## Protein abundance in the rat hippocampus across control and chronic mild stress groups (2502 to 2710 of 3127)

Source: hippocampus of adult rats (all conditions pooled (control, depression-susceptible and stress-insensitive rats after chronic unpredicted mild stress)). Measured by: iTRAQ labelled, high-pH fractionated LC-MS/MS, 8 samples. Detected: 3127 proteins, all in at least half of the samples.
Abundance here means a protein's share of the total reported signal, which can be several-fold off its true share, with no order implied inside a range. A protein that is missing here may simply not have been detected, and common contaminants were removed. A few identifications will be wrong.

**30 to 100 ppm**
{"gene_name": "Abhd11", "protein_name": "sn-1-specific diacylglycerol lipase ABHD11"}
{"gene_name": "Abhd3", "protein_name": "Phospholipase ABHD3"}
{"gene_name": "Acadm", "protein_name": "Medium-chain specific acyl-CoA dehydrogenase, mitochondrial"}
{"gene_name": "Ache", "protein_name": "Acetylcholinesterase"}
{"gene_name": "Acp2", "protein_name": "Lysosomal acid phosphatase"}
{"gene_name": "Adprs", "protein_name": "ADP-ribosylhydrolase ARH3"}
{"gene_name": "Agpat4", "protein_name": "1-acyl-sn-glycerol-3-phosphate acyltransferase delta"}
{"gene_name": "Akt1s1", "protein_name": "AKT1 substrate 1"}
{"gene_name": "Alyref", "protein_name": "Aly/REF export factor"}
{"gene_name": "Amer2", "protein_name": "APC membrane recruitment protein 2"}
{"gene_name": "Ankrd28", "protein_name": "Ankyrin repeat domain 28"}
{"gene_name": "Anp32b", "protein_name": "Acidic leucine-rich nuclear phosphoprotein 32 family member B"}
{"gene_name": "Apool", "protein_name": "MICOS complex subunit"}
{"gene_name": "Arfip2", "protein_name": "Arfaptin-2"}
{"gene_name": "Arhgap21", "protein_name": "Rho GTPase-activating protein 21"}
{"gene_name": "Arl1", "protein_name": "ADP-ribosylation factor-like protein 1"}
{"gene_name": "Asap2", "protein_name": "ArfGAP with SH3 domain, ankyrin repeat and PH domain 2"}
{"gene_name": "Asmtl", "protein_name": "Acetylserotonin O-methyltransferase-like"}
{"gene_name": "Atat1", "protein_name": "Alpha-tubulin N-acetyltransferase 1"}
{"gene_name": "Atp2c1", "protein_name": "Calcium-transporting ATPase type 2C member 1"}
{"gene_name": "Babam1", "protein_name": "BRISC and BRCA1-A complex member 1"}
{"gene_name": "Bcap29", "protein_name": "B-cell receptor-associated protein"}
{"gene_name": "Bpgm", "protein_name": "Phosphoglycerate mutase"}
{"gene_name": "Btf3", "protein_name": "Transcription factor BTF3"}
{"gene_name": "Cab39l", "protein_name": "Calcium binding protein 39-like"}
{"gene_name": "Castor2", "protein_name": "Cytosolic arginine sensor for mTORC1 subunit 2"}
{"gene_name": "Ccdc92", "protein_name": "Coiled-coil domain containing 92"}
{"gene_name": "Ccdc93", "protein_name": "Coiled-coil domain-containing protein 93"}
{"gene_name": "Ccny", "protein_name": "Cyclin Y"}
{"gene_name": "Cd59", "protein_name": "CD59 glycoprotein"}
{"gene_name": "Cdc42ep1", "protein_name": "Cdc42 effector protein 1"}
{"gene_name": "Cdk5rap3", "protein_name": "CDK5 regulatory subunit-associated protein 3"}
{"gene_name": "Cisd3", "protein_name": "CDGSH iron sulfur domain 3"}
{"gene_name": "Col4a1", "protein_name": "Collagen type IV alpha 1 chain"}
{"gene_name": "Cryzl1", "protein_name": "Crystallin zeta like 1"}
{"gene_name": "Csnk1d", "protein_name": "Casein kinase I isoform delta"}
{"gene_name": "Ctnnd1", "protein_name": "Catenin delta 1"}
{"gene_name": "Cttnbp2nl", "protein_name": "CTTNBP2 N-terminal like"}
{"gene_name": "Ddx42", "protein_name": "ATP-dependent RNA helicase DDX42"}
{"gene_name": "Dgki", "protein_name": "Diacylglycerol kinase iota"}
{"gene_name": "Dgkz", "protein_name": "Diacylglycerol kinase zeta"}
{"gene_name": "Diablo", "protein_name": "Diablo IAP-binding mitochondrial protein"}
{"gene_name": "Dip2a", "protein_name": "Disco-interacting protein 2 homolog A"}
{"gene_name": "Dnajb1", "protein_name": "DnaJ (Hsp40) homolog, subfamily B, member 1 (Predicted), isoform CRA_b"}
{"gene_name": "Dpm1", "protein_name": "Dolichol-phosphate mannosyltransferase subunit 1"}
{"gene_name": "Edf1", "protein_name": "Endothelial differentiation-related factor 1"}
{"gene_name": "Eif2b4", "protein_name": "Translation initiation factor eIF2B subunit delta"}
{"gene_name": "Eif3d", "protein_name": "Eukaryotic translation initiation factor 3 subunit D"}
{"gene_name": "Eif3f", "protein_name": "Eukaryotic translation initiation factor 3 subunit F"}
{"gene_name": "Enah", "protein_name": "Protein enabled homolog"}
{"gene_name": "Epha7", "protein_name": "Ephrin type-A receptor 7"}
{"gene_name": "Eps15", "protein_name": "Epidermal growth factor receptor pathway substrate 15"}
{"gene_name": "Erh", "protein_name": "Enhancer of rudimentary homolog"}
{"gene_name": "Erlec1", "protein_name": "Endoplasmic reticulum lectin"}
{"gene_name": "Fahd1", "protein_name": "Oxaloacetate tautomerase FAHD1, mitochondrial"}
{"gene_name": "Fam131b", "protein_name": "Protein FAM131B"}
{"gene_name": "Fam185a", "protein_name": ""}
{"gene_name": "Farsa", "protein_name": "Phenylalanine--tRNA ligase alpha subunit"}
{"gene_name": "Fntb", "protein_name": "Protein farnesyltransferase subunit beta"}
{"gene_name": "Fundc2", "protein_name": "FUN14 domain-containing protein 2"}
{"gene_name": "Fxr1", "protein_name": "RNA-binding protein FXR1"}
{"gene_name": "Fxyd6", "protein_name": "FXYD domain-containing ion transport regulator 6"}
{"gene_name": "Gabrb1", "protein_name": "Gamma-aminobutyric acid receptor subunit beta-1"}
{"gene_name": "Gatm", "protein_name": "Glycine amidinotransferase, mitochondrial"}
{"gene_name": "Gga1", "protein_name": "Golgi associated, gamma adaptin ear containing, ARF binding protein 1"}
{"gene_name": "Gmppa", "protein_name": "Mannose-1-phosphate guanylyltransferase regulatory subunit alpha"}
{"gene_name": "Gnpda1", "protein_name": ""}
{"gene_name": "Gorasp2", "protein_name": "Golgi reassembly-stacking protein 2"}
{"gene_name": "Gprc5b", "protein_name": "G protein-coupled receptor, class C, group 5, member B"}
{"gene_name": "Grin2a", "protein_name": "Glutamate receptor ionotropic, NMDA 2A"}
{"gene_name": "Gss", "protein_name": "Glutathione synthetase"}
{"gene_name": "Hadh", "protein_name": "Hydroxyacyl-coenzyme A dehydrogenase, mitochondrial"}
{"gene_name": "Hapln2", "protein_name": "Hyaluronan and proteoglycan link protein 2"}
{"gene_name": "Hars2", "protein_name": "histidine--tRNA ligase"}
{"gene_name": "Hba-a3", "protein_name": "Hemoglobin alpha, adult chain 3"}
{"gene_name": "Hbs1l", "protein_name": "HBS1-like protein"}
{"gene_name": "Hcfc1/Hcfc2", "protein_name": "Host cell factor 1"}
{"gene_name": "Hcn2", "protein_name": "Potassium/sodium hyperpolarization-activated cyclic nucleotide-gated channel 2"}
{"gene_name": "Hdhd5", "protein_name": "Haloacid dehalogenase like hydrolase domain containing 5"}
{"gene_name": "Hecw2", "protein_name": "HECT-type E3 ubiquitin transferase"}
{"gene_name": "Hnrnph2", "protein_name": "Heterogeneous nuclear ribonucleoprotein H2"}
{"gene_name": "Hnrnpul1", "protein_name": "Heterogeneous nuclear ribonucleoprotein U-like 1"}
{"gene_name": "Homer2", "protein_name": "Homer protein homolog 2"}
{"gene_name": "Hspa1b/Hspa1a", "protein_name": "Heat shock 70 kDa protein 1B"}
{"gene_name": "Iba57", "protein_name": "Iron-sulfur cluster assembly factor IBA57, mitochondrial"}
{"gene_name": "Ide", "protein_name": "Insulin-degrading enzyme"}
{"gene_name": "Igsf21", "protein_name": "Immunoglobulin superfamily member 21"}
{"gene_name": "Ilvbl", "protein_name": "2-hydroxyacyl-CoA lyase 2"}
{"gene_name": "Impdh2", "protein_name": "Inosine-5'-monophosphate dehydrogenase 2"}
{"gene_name": "Inpp5b", "protein_name": "Type II inositol 1,4,5-trisphosphate 5-phosphatase"}
{"gene_name": "Ipcef1", "protein_name": "Interactor protein for cytohesin exchange factors 1"}
{"gene_name": "Itch", "protein_name": "E3 ubiquitin-protein ligase"}
{"gene_name": "Kalrn", "protein_name": "Kalirin"}
{"gene_name": "Kars1", "protein_name": "Lysine--tRNA ligase"}
{"gene_name": "Kazn", "protein_name": "Kazrin"}
{"gene_name": "Kcnip4", "protein_name": "Kv channel-interacting protein 4"}
{"gene_name": "Kif21b", "protein_name": "Kinesin-like protein KIF21B"}
{"gene_name": "Kpna5", "protein_name": "Importin subunit alpha-6"}
{"gene_name": "L2hgdh", "protein_name": "L-2-hydroxyglutarate dehydrogenase, mitochondrial"}
{"gene_name": "LOC100360426", "protein_name": ""}
{"gene_name": "LOC688905", "protein_name": ""}
{"gene_name": "Lypla1", "protein_name": "Acyl-protein thioesterase 1"}
{"gene_name": "Magi1", "protein_name": "Membrane-associated guanylate kinase, WW and PDZ domain-containing protein 1"}
{"gene_name": "Magmas-ps1", "protein_name": "Mitochondrial import inner membrane translocase subunit TIM16"}
{"gene_name": "Map1s", "protein_name": "Microtubule-associated protein 1S"}
{"gene_name": "Map7d1", "protein_name": "MAP7 domain containing 1"}
{"gene_name": "Meak7", "protein_name": "MTOR-associated protein MEAK7"}
{"gene_name": "Mia3", "protein_name": "MIA SH3 domain ER export factor 3"}
{"gene_name": "Mipep", "protein_name": "Mitochondrial intermediate peptidase"}
{"gene_name": "Mlf2", "protein_name": "Myeloid leukemia factor 2"}
{"gene_name": "Mms19", "protein_name": "MMS19 nucleotide excision repair protein"}
{"gene_name": "Mpi", "protein_name": "Mannose-6-phosphate isomerase"}
{"gene_name": "Mrps23", "protein_name": "Small ribosomal subunit protein mS23"}
{"gene_name": "Mrps34", "protein_name": "SplA/ryanodine receptor domain and SOCS box containing 3"}
{"gene_name": "Msi2", "protein_name": "Musashi RNA-binding protein 2"}
{"gene_name": "Mt-nd1", "protein_name": "NADH-ubiquinone oxidoreductase chain 1"}
{"gene_name": "Mtmr1", "protein_name": "phosphatidylinositol-3,5-bisphosphate 3-phosphatase"}
{"gene_name": "Mybbp1a", "protein_name": "Myb-binding protein 1A"}
{"gene_name": "Myl6b", "protein_name": ""}
{"gene_name": "Naa38", "protein_name": ""}
{"gene_name": "Ncln", "protein_name": "BOS complex subunit NCLN"}
{"gene_name": "Ndufaf1", "protein_name": "Complex I intermediate-associated protein 30, mitochondrial"}
{"gene_name": "Nek7", "protein_name": "Serine/threonine-protein kinase Nek7"}
{"gene_name": "Nsmf", "protein_name": "NMDA receptor synaptonuclear signaling and neuronal migration factor"}
{"gene_name": "Nt5c3a", "protein_name": ""}
{"gene_name": "Ociad2", "protein_name": "OCIA domain containing 2"}
{"gene_name": "Osbp2", "protein_name": "Oxysterol-binding protein"}
{"gene_name": "P4htm", "protein_name": "Transmembrane prolyl 4-hydroxylase"}
{"gene_name": "Pabpc4", "protein_name": "Polyadenylate-binding protein"}
{"gene_name": "Pabpn1", "protein_name": "Polyadenylate-binding protein 2"}
{"gene_name": "Pank4", "protein_name": "4'-phosphopantetheine phosphatase"}
{"gene_name": "Parvb", "protein_name": "Parvin, beta"}
{"gene_name": "Phka1", "protein_name": "Phosphorylase b kinase regulatory subunit alpha, skeletal muscle isoform"}
{"gene_name": "Phkb", "protein_name": "Phosphorylase b kinase regulatory subunit"}
{"gene_name": "Pigs", "protein_name": "GPI-anchor transamidase component PIGS"}
{"gene_name": "Pip4p2", "protein_name": "Type 2 phosphatidylinositol 4,5-bisphosphate 4-phosphatase"}
{"gene_name": "Pir", "protein_name": "Pirin"}
{"gene_name": "Plch2", "protein_name": "Phosphoinositide phospholipase C"}
{"gene_name": "Plekha5", "protein_name": "Pleckstrin homology domain containing A5"}
{"gene_name": "Pnpla6", "protein_name": "Patatin-like phospholipase domain containing 6"}
{"gene_name": "Ppp2r5b", "protein_name": "Serine/threonine-protein phosphatase 2A 56 kDa regulatory subunit beta isoform"}
{"gene_name": "Ppp2r5c", "protein_name": ""}
{"gene_name": "Prkag2", "protein_name": "AMP-activated protein kinase gamma 2 non-catalytic subunit"}
{"gene_name": "Prodh", "protein_name": "Proline dehydrogenase"}
{"gene_name": "Prtfdc1", "protein_name": ""}
{"gene_name": "Psap", "protein_name": "Prosaposin"}
{"gene_name": "Psmb3", "protein_name": "Proteasome subunit beta type-3"}
{"gene_name": "Ptdss1", "protein_name": "Phosphatidylserine synthase 1"}
{"gene_name": "Purg", "protein_name": "Purine-rich element binding protein G"}
{"gene_name": "Rab11fip2", "protein_name": "Rab11 family-interacting protein 2"}
{"gene_name": "Rab3gap1", "protein_name": "Rab3 GTPase-activating protein catalytic subunit"}
{"gene_name": "Ralgapb", "protein_name": "Ral GTPase-activating protein subunit beta"}
{"gene_name": "Rbbp9", "protein_name": "Serine hydrolase RBBP9"}
{"gene_name": "Rbmxrtl/Rbmxl1", "protein_name": "RNA-binding motif protein, X chromosome retrogene-like"}
{"gene_name": "RGD1302996", "protein_name": "Uncharacterized protein C6orf136 homolog"}
{"gene_name": "Rgs17", "protein_name": "Regulator of G-protein signaling 17"}
{"gene_name": "Rilpl1", "protein_name": "RILP-like protein 1"}
{"gene_name": "Rp2", "protein_name": "Protein XRP2"}
{"gene_name": "Sap18", "protein_name": "Histone deacetylase complex subunit SAP18"}
{"gene_name": "Sardh", "protein_name": "Sarcosine dehydrogenase, mitochondrial"}
{"gene_name": "Sars2", "protein_name": "Serine--tRNA ligase, mitochondrial"}
{"gene_name": "Sco1", "protein_name": ""}
{"gene_name": "Sec23ip", "protein_name": "SEC23-interacting protein"}
{"gene_name": "Sec61b", "protein_name": ""}
{"gene_name": "Sema4d", "protein_name": "Semaphorin 4D"}
{"gene_name": "Serpinb9", "protein_name": ""}
{"gene_name": "Sf3b1", "protein_name": "Splicing factor 3B subunit 1"}
{"gene_name": "Slc20a2/Slc20a1", "protein_name": "Sodium-dependent phosphate transporter 2"}
{"gene_name": "Slc25a10", "protein_name": "Mitochondrial dicarboxylate carrier"}
{"gene_name": "Smap2", "protein_name": "Smap2 protein"}
{"gene_name": "Smarcc2", "protein_name": "SWI/SNF related, matrix associated, actin dependent regulator of chromatin, subfamily c, member 2"}
{"gene_name": "Smyd5", "protein_name": "Protein-lysine N-trimethyltransferase SMYD5"}
{"gene_name": "Snap23", "protein_name": "Synaptosomal-associated protein 23"}
{"gene_name": "Snrnp40", "protein_name": "U5 small nuclear ribonucleoprotein 40 kDa protein"}
{"gene_name": "Snrpa1", "protein_name": "Small nuclear ribonucleoprotein polypeptide A'"}
{"gene_name": "Snx18", "protein_name": "Sorting nexin"}
{"gene_name": "Sos1", "protein_name": "SOS Ras/Rac guanine nucleotide exchange factor 1"}
{"gene_name": "Spcs2", "protein_name": "Signal peptidase complex subunit 2"}
{"gene_name": "Spcs3", "protein_name": "Signal peptidase complex subunit 3"}
{"gene_name": "Sphk2", "protein_name": ""}
{"gene_name": "Sqor", "protein_name": "Sulfide:quinone oxidoreductase, mitochondrial"}
{"gene_name": "Sqstm1", "protein_name": "Sequestosome-1"}
{"gene_name": "Srr", "protein_name": "Serine racemase"}
{"gene_name": "Srrm2", "protein_name": "Serine/arginine repetitive matrix 2"}
{"gene_name": "Srrt", "protein_name": ""}
{"gene_name": "Synm", "protein_name": "Synemin"}
{"gene_name": "Tbc1d17", "protein_name": ""}
{"gene_name": "Tdrkh", "protein_name": "Tudor and KH domain containing"}
{"gene_name": "Thnsl1", "protein_name": "Threonine synthase-like 1"}
{"gene_name": "Thrap3", "protein_name": "Thyroid hormone receptor-associated protein 3"}
{"gene_name": "Tm9sf2", "protein_name": "Transmembrane 9 superfamily member 2"}
{"gene_name": "Tmem126a", "protein_name": "Transmembrane protein 126A"}
{"gene_name": "Top1", "protein_name": "DNA topoisomerase 1"}
{"gene_name": "Tp53i11", "protein_name": "Tumor protein p53-inducible protein 11"}
{"gene_name": "Tph2", "protein_name": "Tryptophan 5-hydroxylase 2"}
{"gene_name": "Traf3", "protein_name": "TNF receptor-associated factor"}
{"gene_name": "Trappc5", "protein_name": "Trafficking protein particle complex subunit 5"}
{"gene_name": "Tsc2", "protein_name": "Tuberin"}
{"gene_name": "Tubb6", "protein_name": ""}
{"gene_name": "Txndc17", "protein_name": "Thioredoxin domain-containing protein 17"}
{"gene_name": "Ube3a", "protein_name": "HECT-type E3 ubiquitin transferase"}
{"gene_name": "Usp46", "protein_name": "Ubiquitin carboxyl-terminal hydrolase 46"}
{"gene_name": "Vac14", "protein_name": "Protein VAC14 homolog"}
{"gene_name": "Vamp7", "protein_name": "Vesicle-associated membrane protein 7"}
{"gene_name": "Vps26c", "protein_name": "Vacuolar protein sorting-associated protein 26C"}
{"gene_name": "Vps37c", "protein_name": "VPS37C subunit of ESCRT-I"}
{"gene_name": "Vps41", "protein_name": "Vacuolar protein sorting-associated protein 41 homolog"}
{"gene_name": "Washc2", "protein_name": "WASH complex subunit 2"}
{"gene_name": "Zc2hc1a", "protein_name": "Zinc finger C2HC domain-containing protein 1A"}